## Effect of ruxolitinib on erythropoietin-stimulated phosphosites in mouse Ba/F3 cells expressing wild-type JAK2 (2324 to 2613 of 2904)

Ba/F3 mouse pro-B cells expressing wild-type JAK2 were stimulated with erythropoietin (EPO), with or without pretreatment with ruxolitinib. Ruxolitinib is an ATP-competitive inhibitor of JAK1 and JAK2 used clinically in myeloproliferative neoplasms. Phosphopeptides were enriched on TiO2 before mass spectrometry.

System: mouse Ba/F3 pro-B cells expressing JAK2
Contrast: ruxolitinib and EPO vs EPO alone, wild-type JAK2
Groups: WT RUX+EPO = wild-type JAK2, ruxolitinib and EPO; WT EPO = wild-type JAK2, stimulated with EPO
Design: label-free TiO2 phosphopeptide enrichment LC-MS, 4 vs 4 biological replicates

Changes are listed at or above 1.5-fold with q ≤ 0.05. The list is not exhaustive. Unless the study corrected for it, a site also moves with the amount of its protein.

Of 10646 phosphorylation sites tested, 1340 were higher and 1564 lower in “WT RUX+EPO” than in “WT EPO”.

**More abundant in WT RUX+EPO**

| gene name | site | accession | description | fold | replicates agreeing |
| --- | --- | --- | --- | --- | --- |
| Arhgap45 | S591 | Q3TBD2 | Rho GTPase-activating protein 45 | 1.6x | 4/4 |
| Ddx20 | S678 | Q9JJY4 | Probable ATP-dependent RNA helicase DDX20 | 1.6x | 4/4 |
| Zcchc7 | S117 | B1AX39 | Zinc finger CCHC domain-containing protein 7 | 1.6x | 3/3 |
| Tcf20 | S994 | Q9EPQ8 | Transcription factor 20 | 1.6x | 4/4 |
| Top2b | S1509 | Q64511 | DNA topoisomerase 2-beta | 1.6x | 4/4 |
| Foxk1 | S209 | P42128 | Forkhead box protein K1 | 1.6x | 4/4 |
| Ndrg3 | S352 | Q9QYF9 | Protein NDRG3 | 1.6x | 4/4 |
| Dnttip2 | S76 | Q8R2M2 | Deoxynucleotidyltransferase terminal-interacting protein 2 | 1.6x | 4/4 |
| Cds2 | S32 | Q99L43 | Phosphatidate cytidylyltransferase 2 | 1.6x | 4/4 |
| Pus7 | S40 | Q91VU7 | Pseudouridylate synthase 7 homolog | 1.6x | 4/4 |
| Epb4.1 | S97 | A2A842 | Protein 4.1 | 1.6x | 4/4 |
| Rbm6 | S1020 | S4R1W5 | RNA binding motif protein 6 | 1.6x | 3/3 |
| Ddx21 | S118 | Q9JIK5 | Nucleolar RNA helicase 2 | 1.6x | 4/4 |
| Arhgef2 | S151 | Q60875 | Rho guanine nucleotide exchange factor 2 | 1.6x | 4/4 |
| Sash3 | Y316 | Q8K352 | SAM and SH3 domain-containing protein 3 | 1.6x | 4/4 |
| Card9 | S451 | A2AIV8 | Caspase recruitment domain-containing protein 9 | 1.6x | 4/4 |
| Tle1 | S284 | Q62440 | Transducin-like enhancer protein 1 | 1.6x | 4/4 |
| Foxk1 | S199 | P42128 | Forkhead box protein K1 | 1.6x | 4/4 |
| Arhgef40 | S1485 | Q3UPH7 | Rho guanine nucleotide exchange factor 40 | 1.6x | 4/4 |
| Mex3d | T491 | Q3UE17 | RNA-binding protein MEX3D | 1.6x | 3/3 |
| Pml | S404 | Q60953 | Protein PML | 1.6x | 4/4 |
| Ddx19b | S85 | Q8R3C7 | ATP-dependent RNA helicase DDX19A | 1.6x | 4/4 |
| Tcea1 | S96 | P10711 | Transcription elongation factor A protein 1 | 1.6x | 4/4 |
| Cep152 | S1587 | A2AUM9 | Centrosomal protein of 152 kDa | 1.6x | 4/4 |
| Zc3h13 | S951 | E9Q784 | Zinc finger CCCH domain-containing protein 13 | 1.6x | 4/4 |
| Tmx4 | S255 | Q8C0L0 | Thioredoxin-related transmembrane protein 4 | 1.6x | 3/3 |
| Zbed4 | S383 | Q80WQ9 | Zinc finger BED domain-containing protein 4 | 1.6x | 3/3 |
| Fundc1 | S13 | Q9DB70 | FUN14 domain-containing protein 1 | 1.6x | 4/4 |
| Stim1 | S512 | P70302 | Stromal interaction molecule 1 | 1.6x | 4/4 |
| Rprd2 | S738 | Q6NXI6 | Regulation of nuclear pre-mRNA domain-containing protein 2 | 1.6x | 3/3 |
| Bod1l | S480 and/or S482 | E9Q6J5 | Biorientation of chromosomes in cell division protein 1-like 1 | 1.6x | 4/4 |
| Bptf | S2804 | A2A654 | Bromodomain PHD finger transcription factor | 1.6x | 4/4 |
| Lpin2 | S186 | Q99PI5 | Phosphatidate phosphatase LPIN2 | 1.6x | 4/4 |
| Lpin2 | S187 | Q99PI5 | Phosphatidate phosphatase LPIN2 | 1.6x | 4/4 |
| Ppp1r2 | S23 | Q9DCL8 | Protein phosphatase inhibitor 2 | 1.6x | 4/4 |
| Cwc22 | S38 | Q8C5N3 | Pre-mRNA-splicing factor CWC22 homolog | 1.6x | 2/2 |
| Jund | S249 | P15066 | Transcription factor JunD | 1.6x | 4/4 |
| Tmem131 | S1548 | O70472 | Transmembrane protein 131 | 1.6x | 4/4 |
| Q8K039 | S150 | Q8K039 | Uncharacterized protein KIAA1143 homolog | 1.6x | 4/4 |
| Herc1 | S1521 | E9PZP8 | HECT-type E3 ubiquitin transferase | 1.6x | 4/4 |
| Ensa | S2 | P60840 | Alpha-endosulfine | 1.6x | 4/4 |
| Srsf5 | S245 | O35326 | Serine/arginine-rich splicing factor 5 | 1.6x | 4/4 |
| Rb1 | T819 | P13405 | Retinoblastoma-associated protein | 1.6x | 3/3 |
| Tut7 | S891 | Q5BLK4 | Terminal uridylyltransferase 7 | 1.6x | 4/4 |
| Plekho2 | S395 | Q8K124 | Pleckstrin homology domain-containing family O member 2 | 1.6x | 4/4 |
| Atxn1l | T328 | P0C7T6 | Ataxin-1-like | 1.6x | 4/4 |
| Xrn1 | S1328 | P97789 | 5'-3' exoribonuclease 1 | 1.6x | 4/4 |
| Nop56 | S513 | Q9D6Z1 | Nucleolar protein 56 | 1.6x | 4/4 |
| Bptf | S2468 | A2A654 | Bromodomain PHD finger transcription factor | 1.6x | 4/4 |
| Bnip3 | T66 | O55003 | BCL2/adenovirus E1B 19 kDa protein-interacting protein 3 | 1.6x | 4/4 |
| Myl12b | S20 | Q3THE2 | Myosin regulatory light chain 12B | 1.6x | 4/4 |
| Scaf11 | S410 | E9PZM7 | SR-related CTD-associated factor 11 | 1.6x | 4/4 |
| Med1 | S1021 | Q925J9 | Mediator of RNA polymerase II transcription subunit 1 | 1.6x | 4/4 |
| Znf280c | S528 | Q6P3Y5 | Zinc finger protein 280C | 1.6x | 4/4 |
| Plekha4 | S562 | Q8VC98 | Pleckstrin homology domain-containing family A member 4 | 1.6x | 4/4 |
| Mdc1 | S168 | Q5PSV9 | Mediator of DNA damage checkpoint protein 1 | 1.6x | 4/4 |
| Atn1 | T638 and/or S646 | O35126 | Atrophin-1 | 1.6x | 4/4 |
| Akap13 | S2308 | E9Q394 | A-kinase anchor protein 13 | 1.6x | 4/4 |
| Zc3h13 | S1093 | E9Q784 | Zinc finger CCCH domain-containing protein 13 | 1.6x | 4/4 |
| Garre1 | S934 | Q8C5X1 | Granule associated Rac and RHOG effector 1 | 1.6x | 4/4 |
| Supt5h | T661 | O55201 | Transcription elongation factor SPT5 | 1.6x | 4/4 |
| Smarca4 | S613 | Q3TKT4 | SWI/SNF-related matrix-associated actin-dependent regulator of chromatin subfamily A member 4 | 1.6x | 4/4 |
| Atrx | S991 | Q61687 | Transcriptional regulator ATRX | 1.6x | 4/4 |
| Llgl1 | S982 | Q80Y17 | Lethal(2) giant larvae protein homolog 1 | 1.6x | 4/4 |
| Tnks1bp1 | S1611 and/or S1612 | P58871 | 182 kDa tankyrase-1-binding protein | 1.6x | 4/4 |
| Jund | S253 | P15066 | Transcription factor JunD | 1.6x | 4/4 |
| Aff1 | S755 and/or S760 | O88573 | AF4/FMR2 family member 1 | 1.6x | 4/4 |
| Gmip | S440 | Q6PGG2 | GEM-interacting protein | 1.6x | 4/4 |
| Znf800 | S417 | Q0VEE6 | Zinc finger protein 800 | 1.6x | 4/4 |
| Larp7 | T428 | Q05CL8 | La-related protein 7 | 1.6x | 3/3 |
| Atf2 | S248 | P16951 | Cyclic AMP-dependent transcription factor ATF-2 | 1.6x | 4/4 |
| Brd2 | S300 | Q7JJ13 | Bromodomain-containing protein 2 | 1.6x | 4/4 |
| Srrm2 | S1216 | Q8BTI8 | Serine/arginine repetitive matrix protein 2 | 1.6x | 4/4 |
| Arid4b | S482 | A2CG63 | AT-rich interactive domain-containing protein 4B | 1.6x | 4/4 |
| Terf2ip | S200 | Q91VL8 | Telomeric repeat-binding factor 2-interacting protein 1 | 1.6x | 4/4 |
| Esrra | S19 | O08580 | Steroid hormone receptor ERR1 | 1.6x | 4/4 |
| Rbm39 | S334 and/or S337 | Q8VH51 | RNA-binding protein 39 | 1.6x | 4/4 |
| Steap3 | S20 | Q8CI59 | Metalloreductase STEAP3 | 1.6x | 4/4 |
| Rnmt | S15 | Q9D0L8 | mRNA cap guanine-N(7) methyltransferase | 1.6x | 4/4 |
| Helb | S946 | Q6NVF4 | DNA helicase B | 1.6x | 4/4 |
| Srrm2 | S2648 | Q8BTI8 | Serine/arginine repetitive matrix protein 2 | 1.6x | 4/4 |
| Polr2a | S1861 | P08775 | DNA-directed RNA polymerase II subunit RPB1 | 1.6x | 4/4 |
| Hexim2 | S13 | Q3TVI4 | Protein HEXIM2 | 1.6x | 3/3 |
| Ranbp3 | S150 | Q9CT10 | Ran-binding protein 3 | 1.6x | 4/4 |
| Smn1 | S25 | P97801 | Survival motor neuron protein | 1.6x | 4/4 |
| Fam83h | S835 | Q148V8 | Protein FAM83H | 1.6x | 4/4 |
| Ncor1 | S1207 | Q60974 | Nuclear receptor corepressor 1 | 1.6x | 4/4 |
| Ehbp1l1 | T278 | Q99MS7 | EH domain-binding protein 1-like protein 1 | 1.6x | 4/4 |
| Rfc1 | S68 | P35601 | Replication factor C subunit 1 | 1.6x | 4/4 |
| Rlim | S229 | Q9WTV7 | E3 ubiquitin-protein ligase RLIM | 1.6x | 4/4 |
| Macroh2a1 | S173 | Q9QZQ8 | Core histone macro-H2A.1 | 1.6x | 4/4 |
| Pcyt1a | S347 | P49586 | Choline-phosphate cytidylyltransferase A | 1.6x | 4/4 |
| Map4 | S475 | P27546 | Microtubule-associated protein 4 | 1.6x | 4/4 |
| Camsap1 | S734 and/or S736 | A2AHC3 | Calmodulin-regulated spectrin-associated protein 1 | 1.6x | 4/4 |
| Plekha5 | S602 | E9Q6H8 | Pleckstrin homology domain containing, family A member 5 | 1.6x | 4/4 |
| Herc2 | T1945 | Q4U2R1 | E3 ubiquitin-protein ligase HERC2 | 1.6x | 3/3 |
| Samhd1 | T56 | Q60710 | Deoxynucleoside triphosphate triphosphohydrolase SAMHD1 | 1.6x | 4/4 |
| Mdn1 | S5012 | A2ANY6 | Midasin | 1.6x | 4/4 |
| Pcm1 | S65 | Q9R0L6 | Pericentriolar material 1 protein | 1.6x | 4/4 |
| Rffl | S240 and/or S243 | Q6ZQM0 | E3 ubiquitin-protein ligase rififylin | 1.6x | 4/4 |
| Fcho2 | S403 | Q3UQN2 | F-BAR domain only protein 2 | 1.6x | 4/4 |
| Mtcl2 | S1536 | E1U8D0 | Microtubule cross-linking factor 2 | 1.6x | 4/4 |
| Map1a | S898 | Q9QYR6 | Microtubule-associated protein 1A | 1.6x | 4/4 |
| Akap1 | S103 | O08715 | A-kinase anchor protein 1, mitochondrial | 1.6x | 4/4 |
| Slc43a2 | S297 | Q8CGA3 | Large neutral amino acids transporter small subunit 4 | 1.6x | 4/4 |
| Tor1aip1 | S140 | Q921T2 | Torsin-1A-interacting protein 1 | 1.6x | 4/4 |
| Kars1 | S588 | Q99MN1 | Lysine--tRNA ligase | 1.6x | 4/4 |
| Gphn | S270 | Q8BUV3 | Gephyrin | 1.6x | 3/3 |
| Fxr1 | S643 | Q61584 | RNA-binding protein FXR1 | 1.6x | 4/4 |
| Larp7 | S334 | Q05CL8 | La-related protein 7 | 1.6x | 4/4 |
| Setd2 | S614 | E9Q5F9 | Histone-lysine N-methyltransferase SETD2 | 1.6x | 4/4 |
| Cenpu | S106 | Q8C4M7 | Centromere protein U | 1.6x | 4/4 |
| Stim1 | S575 | P70302 | Stromal interaction molecule 1 | 1.6x | 4/4 |
| Safb | S626 | D3YXK2 | Scaffold attachment factor B1 | 1.6x | 4/4 |
| Fmnl1 | S184 | Q9JL26 | Formin-like protein 1 | 1.6x | 4/4 |
| Arid3a | S82 | Q62431 | AT-rich interactive domain-containing protein 3A | 1.6x | 3/3 |
| Dhx8 | S248 | A2A4P0 | ATP-dependent RNA helicase DHX8 | 1.6x | 4/4 |
| Glcci1 | S139 | Q8K3I9 | Glucocorticoid-induced transcript 1 protein | 1.6x | 4/4 |
| Pacs1 | S28 | Q8K212 | Phosphofurin acidic cluster sorting protein 1 | 1.6x | 4/4 |
| Aff4 | S1059 | Q9ESC8 | AF4/FMR2 family member 4 | 1.6x | 4/4 |
| Cipc | S218 | Q8R0W1 | CLOCK-interacting pacemaker | 1.6x | 4/4 |
| Znf638 | S1105 | Q61464 | Zinc finger protein 638 | 1.6x | 3/3 |
| Atrx | S1929 | Q61687 | Transcriptional regulator ATRX | 1.6x | 4/4 |
| Pbrm1 | S10 | Q8BSQ9 | Protein polybromo-1 | 1.6x | 4/4 |
| Ppp2r5d | S81 | Q91V89 | Serine/threonine-protein phosphatase 2A 56 kDa regulatory subunit | 1.6x | 4/4 |
| Spn | S371 | P15702 | Leukosialin | 1.6x | 4/4 |
| Zbtb21 | S983 | E9Q3R9 | Zinc finger and BTB domain containing 21 | 1.6x | 4/4 |
| Kmt2c | S4260 | Q8BRH4 | Histone-lysine N-methyltransferase 2C | 1.6x | 4/4 |
| Raver1 | S14 | Q9CW46 | Ribonucleoprotein PTB-binding 1 | 1.6x | 4/4 |
| Phf6 | S155 | Q9D4J7 | PHD finger protein 6 | 1.6x | 4/4 |
| Cdk11b | S741 | P24788 | Cyclin-dependent kinase 11B | 1.6x | 4/4 |
| Mdc1 | S595 | Q5PSV9 | Mediator of DNA damage checkpoint protein 1 | 1.6x | 4/4 |
| Acin1 | S479 | Q9JIX8 | Apoptotic chromatin condensation inducer in the nucleus | 1.6x | 4/4 |
| Top2b | S1511 | Q64511 | DNA topoisomerase 2-beta | 1.6x | 4/4 |
| Ppp1r18 | S194 | Q8BQ30 | Phostensin | 1.5x | 4/4 |
| Znf768 | S135 and/or S142 | Q8R0T2 | Zinc finger protein 768 | 1.5x | 4/4 |
| Cbfa2t3 | S297 | O54972 | Protein CBFA2T3 | 1.5x | 4/4 |
| Map1a | T897 | Q9QYR6 | Microtubule-associated protein 1A | 1.5x | 4/4 |
| Chd8 | S2072 | Q09XV5 | Chromodomain-helicase-DNA-binding protein 8 | 1.5x | 4/4 |
| Chd8 | S2070 | Q09XV5 | Chromodomain-helicase-DNA-binding protein 8 | 1.5x | 4/4 |
| Usp37 | S652 | Q8C0R0 | Ubiquitin carboxyl-terminal hydrolase 37 | 1.5x | 4/4 |
| Srrm2 | S1984 | Q8BTI8 | Serine/arginine repetitive matrix protein 2 | 1.5x | 4/4 |
| Pex1 | S1212 | Q5BL07 | Peroxisomal ATPase PEX1 | 1.5x | 4/4 |
| Chd8 | S1997 | Q09XV5 | Chromodomain-helicase-DNA-binding protein 8 | 1.5x | 4/4 |
| Clasp2 | S542 | Q8BRT1 | CLIP-associating protein 2 | 1.5x | 4/4 |

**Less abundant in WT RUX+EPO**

| gene | residue | accession | name | fold | replicates agreeing |
| --- | --- | --- | --- | --- | --- |
| Mark2 | S568 | Q05512 | Serine/threonine-protein kinase MARK2 | 1.9x | 4/4 |
| Ranbp10 | S358 | Q6VN19 | Ran-binding protein 10 | 1.9x | 4/4 |
| Rpf1 | S32 | Q7TND5 | Ribosome production factor 1 | 1.9x | 4/4 |
| Ankib1 | S738 | Q6ZPS6 | Ankyrin repeat and IBR domain-containing protein 1 | 1.9x | 3/3 |
| Rnf213 | S252 | E9Q555 | E3 ubiquitin-protein ligase RNF213 | 1.9x | 2/2 |
| Rcsd1 | S179 | Q3UZA1 | CapZ-interacting protein | 1.9x | 4/4 |
| Stim1 | S257 | P70302 | Stromal interaction molecule 1 | 1.9x | 2/2 |
| Bcl9l | S972 | Q67FY2 | B-cell CLL/lymphoma 9-like protein | 1.9x | 3/3 |
| Sik3 | S779 | Q6P4S6 | Serine/threonine-protein kinase SIK3 | 1.9x | 3/3 |
| Epb41l2 | S38 | O70318 | Band 4.1-like protein 2 | 1.9x | 4/4 |
| Trerf1 | S764 | Q8BXJ2 | Transcriptional-regulating factor 1 | 1.9x | 4/4 |
| Mki67 | S452 | E9PVX6 | Proliferation marker protein Ki-67 | 1.9x | 4/4 |
| Lin54 | S310 and/or S314 | Q571G4 | Protein lin-54 homolog | 1.9x | 4/4 |
| Efr3a | S220 | Q8BG67 | Protein EFR3 homolog A | 1.9x | 3/3 |
| Plekhm1 | S466 | Q7TSI1 | Pleckstrin homology domain-containing family M member 1 | 1.9x | 3/3 |
| Fam83h | S1030 | Q148V8 | Protein FAM83H | 1.9x | 2/2 |
| Usp24 | S1940 | B1AY13 | Ubiquitin carboxyl-terminal hydrolase 24 | 1.9x | 4/4 |
| Trerf1 | S980 | Q8BXJ2 | Transcriptional-regulating factor 1 | 1.9x | 3/3 |
| Thrap3 | S240 | Q569Z6 | Thyroid hormone receptor-associated protein 3 | 1.9x | 4/4 |
| Chtf18 | S91 | Q8BIW9 | Chromosome transmission fidelity protein 18 homolog | 1.9x | 4/4 |
| Ehbp1l1 | S1460 | Q99MS7 | EH domain-binding protein 1-like protein 1 | 1.9x | 3/3 |
| Usp42 | S1227 | B2RQC2 | Ubiquitin carboxyl-terminal hydrolase 42 | 1.9x | 3/3 |
| Rock1 | S1105 | P70335 | Rho-associated protein kinase 1 | 1.9x | 4/4 |
| Ahctf1 | S1214 | Q8CJF7 | Protein ELYS | 1.9x | 4/4 |
| Plscr1 | S258 | Q9JJ00 | Phospholipid scramblase 1 | 1.9x | 3/3 |
| Gatad2a | T185 | Q8CHY6 | Transcriptional repressor p66 alpha | 1.9x | 3/3 |
| Cdkn1a | S78 | P39689 | Cyclin-dependent kinase inhibitor 1 | 1.9x | 4/4 |
| Tpd52l2 | S12 | Q9CYZ2 | Tumor protein D54 | 1.9x | 4/4 |
| Znf318 | S557 | Q99PP2 | Zinc finger protein 318 | 1.9x | 4/4 |
| Mapkap1 | S510 | Q8BKH7 | Target of rapamycin complex 2 subunit MAPKAP1 | 1.9x | 4/4 |
| Camsap1 | S553 | A2AHC3 | Calmodulin-regulated spectrin-associated protein 1 | 1.9x | 4/4 |
| Eloa | S82 | Q8CB77 | Elongin-A | 1.9x | 4/4 |
| Ncbp1 | S7 | Q3UYV9 | Nuclear cap-binding protein subunit 1 | 1.9x | 4/4 |
| Tsc2 | S939 | Q61037 | Tuberin | 1.8x | 2/2 |
| Riok3 | S512 | Q9DBU3 | Serine/threonine-protein kinase RIO3 | 1.8x | 4/4 |
| Zfr | S1054 | O88532 | Zinc finger RNA-binding protein | 1.8x | 4/4 |
| Gtse1 | S73 | Q8R080 | G2 and S phase-expressed protein 1 | 1.8x | 4/4 |
| Slc12a6 | S1032 | Q924N4 | Solute carrier family 12 member 6 | 1.8x | 4/4 |
| Sytl3 | S202 | Q99N48 | Synaptotagmin-like protein 3 | 1.8x | 3/3 |
| Synrg | S576 | Q5SV85 | Synergin gamma | 1.8x | 4/4 |
| Msl1 | S207 | Q6PDM1 | Male-specific lethal 1 homolog | 1.8x | 4/4 |
| Dnmt1 | S717 | P13864 | DNA (cytosine-5)-methyltransferase 1 | 1.8x | 4/4 |
| Nfatc3 | S265 and/or S269 | P97305 | Nuclear factor of activated T-cells, cytoplasmic 3 | 1.8x | 4/4 |
| Mapk9 | T183 and/or Y185 | Q9WTU6 | Mitogen-activated protein kinase 9 | 1.8x | 3/3 |
| Tsc1 | S518 | Q9EP53 | Hamartin | 1.8x | 4/4 |
| Rps6ka4 | S721 | Q9Z2B9 | Ribosomal protein S6 kinase alpha-4 | 1.8x | 3/3 |
| Rrp12 | T88 | Q6P5B0 | RRP12-like protein | 1.8x | 4/4 |
| Ddx39a | T171 | Q8VDW0 | ATP-dependent RNA helicase DDX39A | 1.8x | 4/4 |
| Rbbp5 | S441 | Q8BX09 | Retinoblastoma-binding protein 5 | 1.8x | 3/3 |
| Rcsd1 | S105 | Q3UZA1 | CapZ-interacting protein | 1.8x | 4/4 |
| Ak2 | S151 | Q9WTP6 | Adenylate kinase 2, mitochondrial | 1.8x | 4/4 |
| Ncbp3 | S563 | Q8BZR9 | Nuclear cap-binding protein subunit 3 | 1.8x | 4/4 |
| Tut7 | T64 | Q5BLK4 | Terminal uridylyltransferase 7 | 1.8x | 3/3 |
| Npm1 | T217 | Q61937 | Nucleophosmin | 1.8x | 4/4 |
| Kmt2a | S516 | P55200 | Histone-lysine N-methyltransferase 2A | 1.8x | 2/2 |
| Zyx | S248 | Q62523 | Zyxin | 1.8x | 3/3 |
| Plcl2 | T585 | Q8K394 | Inactive phospholipase C-like protein 2 | 1.8x | 3/3 |
| Gatad2b | S589 | Q8VHR5 | Transcriptional repressor p66-beta | 1.8x | 4/4 |
| Csnk1d | S396 | Q9DC28 | Casein kinase I isoform delta | 1.8x | 4/4 |
| Q922C1 | S380 | Q922C1 | Uncharacterized protein C19orf44 homolog | 1.8x | 3/3 |
| Rmdn3 | S83 | Q3UJU9 | Regulator of microtubule dynamics protein 3 | 1.8x | 4/4 |
| Akap10 | S52 | O88845 | A-kinase anchor protein 10, mitochondrial | 1.8x | 4/4 |
| Mia2 | S1271 | Q91ZV0 | Melanoma inhibitory activity protein 2 | 1.8x | 2/2 |
| Ercc4 | S522 | Q9QZD4 | DNA repair endonuclease XPF | 1.8x | 4/4 |
| Tmem63b | S115 | Q3TWI9 | Mechanosensitive cation channel TMEM63B | 1.8x | 4/4 |
| Ssrp1 | S659 | Q08943 | FACT complex subunit SSRP1 | 1.8x | 4/4 |
| Rnf168 | S469 | Q80XJ2 | E3 ubiquitin-protein ligase RNF168 | 1.8x | 4/4 |
| Smc2 | S916 | Q8CG48 | Structural maintenance of chromosomes protein 2 | 1.8x | 3/3 |
| Npm1 | S252 | Q61937 | Nucleophosmin | 1.8x | 3/3 |
| Bri3bp | S250 | Q8BXV2 | BRI3-binding protein | 1.8x | 4/4 |
| Actb | S60 | P60710 | Actin, cytoplasmic 1 | 1.8x | 4/4 |
| Ccny | S66 | Q8BGU5 | Cyclin-Y | 1.8x | 3/3 |
| Pds5a | S1185 | Q6A026 | Sister chromatid cohesion protein PDS5 homolog A | 1.8x | 4/4 |
| Slc9a1 | S801 | Q61165 | Sodium/hydrogen exchanger 1 | 1.8x | 3/3 |
| H1-1 | S12 | P43275 | Histone H1.1 | 1.8x | 4/4 |
| Dhrs13 | S341 | Q5SS80 | Dehydrogenase/reductase SDR family member 13 | 1.8x | 4/4 |
| Bclaf1 | S198 | Q8K019 | Bcl-2-associated transcription factor 1 | 1.8x | 4/4 |
| Cdkn1a | S2 | P39689 | Cyclin-dependent kinase inhibitor 1 | 1.8x | 4/4 |
| Psd4 | S435 | Q8BLR5 | PH and SEC7 domain-containing protein 4 | 1.8x | 4/4 |
| Ripk1 | S313 | Q60855 | Receptor-interacting serine/threonine-protein kinase 1 | 1.8x | 4/4 |
| Pex1 | S1182 | Q5BL07 | Peroxisomal ATPase PEX1 | 1.8x | 4/4 |
| Tmsb4x | T40 | P20065 | Thymosin beta-4 | 1.8x | 3/3 |
| Unkl | S15 | Q5FWH2 | Putative E3 ubiquitin-protein ligase UNKL | 1.8x | 4/4 |
| Dnmt1 | S19 | P13864 | DNA (cytosine-5)-methyltransferase 1 | 1.8x | 4/4 |
| Vim | S5 | P20152 | Vimentin | 1.8x | 4/4 |
| Ubr4 | S1876 | A2AN08 | E3 ubiquitin-protein ligase UBR4 | 1.8x | 4/4 |
| Esf1 | S156 | Q3V1V3 | ESF1 homolog | 1.8x | 4/4 |
| Tln1 | S1328 | P26039 | Talin-1 | 1.8x | 4/4 |
| Rab5c | S205 | P35278 | Ras-related protein Rab-5C | 1.8x | 3/3 |
| Hmga1 | S36 | P17095 | High mobility group protein HMG-I/HMG-Y | 1.8x | 4/4 |
| Adnp | S408 | Q9Z103 | Activity-dependent neuroprotector homeobox protein | 1.8x | 3/3 |
| Bclaf1 | S299 | Q8K019 | Bcl-2-associated transcription factor 1 | 1.8x | 3/3 |
| Anapc1 | S343 | P53995 | Anaphase-promoting complex subunit 1 | 1.8x | 2/2 |
| Mettl22 | S120 | Q8R1C6 | Methyltransferase-like protein 22 | 1.8x | 3/3 |
| Rbbp6 | S729 and/or S731 | P97868 | E3 ubiquitin-protein ligase RBBP6 | 1.8x | 4/4 |
| Npm1 | S10 | Q61937 | Nucleophosmin | 1.8x | 4/4 |
| Slc12a6 | S1029 | Q924N4 | Solute carrier family 12 member 6 | 1.8x | 4/4 |
| Ptges3 | S44 | Q9R0Q7 | Prostaglandin E synthase 3 | 1.8x | 3/3 |
| Mideas | T707 | E9Q2I4 | Mitotic deacetylase associated SANT domain protein | 1.8x | 4/4 |
| Phf6 | S183 | Q9D4J7 | PHD finger protein 6 | 1.8x | 3/3 |
| Lpxn | S54 | Q99N69 | Leupaxin | 1.8x | 4/4 |
| Znf687 | S1084 | Q9D2D7 | Zinc finger protein 687 | 1.8x | 3/3 |
| Fyb1 | S114 | O35601 | FYN-binding protein 1 | 1.8x | 4/4 |
| Myef2 | S422 | Q8C854 | Myelin expression factor 2 | 1.8x | 4/4 |
| F2r | S404 | P30558 | Proteinase-activated receptor 1 | 1.8x | 4/4 |
| Arhgef6 | S224 | Q8K4I3 | Rho guanine nucleotide exchange factor 6 | 1.8x | 4/4 |
| Hmgxb4 | S490 | Q80Y32 | High mobility group protein 2-like 1 | 1.8x | 4/4 |
| Ranbp2 | S788 | Q9ERU9 | E3 SUMO-protein ligase RanBP2 | 1.8x | 4/4 |
| Sec16a | S2101 | E9QAT4 | Protein transport protein Sec16A | 1.8x | 4/4 |
| Zbtb21 | S422 | E9Q3R9 | Zinc finger and BTB domain containing 21 | 1.8x | 4/4 |
| Ccar2 | S222 | Q8VDP4 | Cell cycle and apoptosis regulator protein 2 | 1.8x | 3/3 |
| Aebp2 | S364 | Q9Z248 | Zinc finger protein AEBP2 | 1.8x | 3/3 |
| Nfatc2 | S107 | Q60591 | Nuclear factor of activated T-cells, cytoplasmic 2 | 1.8x | 4/4 |
| Dock5 | S1788 | B2RY04 | Dedicator of cytokinesis protein 5 | 1.8x | 4/4 |
| Brd8 | T264 | Q8R3B7 | Bromodomain-containing protein 8 | 1.8x | 4/4 |
| Pop1 | S62 | Q9D4G5 | Processing of precursor 1, ribonuclease P/MRP family, (S. cerevisiae) | 1.8x | 3/3 |
| Shank3 | S1159 | Q4ACU6 | SH3 and multiple ankyrin repeat domains protein 3 | 1.8x | 2/2 |
| Shank3 | S1163 | Q4ACU6 | SH3 and multiple ankyrin repeat domains protein 3 | 1.8x | 2/2 |
| Brca1 | S705 | P48754 | Breast cancer type 1 susceptibility protein homolog | 1.8x | 4/4 |
| Afg3l1 | S91 | Q920A7 | Mitochondrial inner membrane m-AAA protease component AFG3L1 | 1.8x | 3/3 |
| Dock2 | S1683 | Q8C3J5 | Dedicator of cytokinesis protein 2 | 1.8x | 4/4 |
| Dcp1a | S162 | Q91YD3 | mRNA-decapping enzyme 1A | 1.8x | 3/3 |
| Znf513 | S253 | Q6PD29 | Zinc finger protein 513 | 1.8x | 3/3 |
| Atxn10 | S430 | P28658 | Ataxin-10 | 1.8x | 2/2 |
| Xrcc1 | S484 | Q60596 | DNA repair protein XRCC1 | 1.8x | 4/4 |
| Arhgap21 | S851 | Q6DFV3 | Rho GTPase-activating protein 21 | 1.8x | 3/3 |
| Atxn2 | S741 | O70305 | Ataxin-2 | 1.8x | 4/4 |
| Kif20b | S950 | Q80WE4 | Kinesin-like protein KIF20B | 1.8x | 3/3 |
| Larp1 | S743 | Q6ZQ58 | La-related protein 1 | 1.8x | 4/4 |
| Aebp2 | S199 | Q9Z248 | Zinc finger protein AEBP2 | 1.8x | 3/3 |
| Thrap3 | S243 | Q569Z6 | Thyroid hormone receptor-associated protein 3 | 1.8x | 4/4 |
| Add3 | S673 | Q9QYB5 | Gamma-adducin | 1.8x | 4/4 |
| Tmpo | T207 | Q61029 | Lamina-associated polypeptide 2, isoforms beta/delta/epsilon/gamma | 1.8x | 4/4 |
| Arrb2 | S361 | Q91YI4 | Beta-arrestin-2 | 1.8x | 4/4 |
| Nudcd2 | S49 | Q9CQ48 | NudC domain-containing protein 2 | 1.8x | 4/4 |
| Exoc4 | S226 | O35382 | Exocyst complex component 4 | 1.8x | 4/4 |
| Tbc1d5 | S568 | Q80XQ2 | TBC1 domain family member 5 | 1.8x | 4/4 |
| Skic2 | S253 | Q6NZR5 | Superkiller complex protein 2 | 1.8x | 4/4 |
| Vps50 | S494 | Q8CI71 | Syndetin | 1.8x | 4/4 |
| Snd1 | S150 | Q78PY7 | Staphylococcal nuclease domain-containing protein 1 | 1.8x | 4/4 |
| Rps6ka4 | S347 | Q9Z2B9 | Ribosomal protein S6 kinase alpha-4 | 1.8x | 4/4 |
| Trmt1 | S35 | Q3TX08 | tRNA (guanine(26)-N(2))-dimethyltransferase | 1.7x | 4/4 |
| Pcdhgb6 | S547 | Q91XX4 | Protocadherin gamma B6 | 1.7x | 4/4 |
| Ranbp2 | S2117 | Q9ERU9 | E3 SUMO-protein ligase RanBP2 | 1.7x | 3/3 |
| Gys1 | S672 | Q9Z1E4 | Glycogen [starch] synthase, muscle | 1.7x | 2/2 |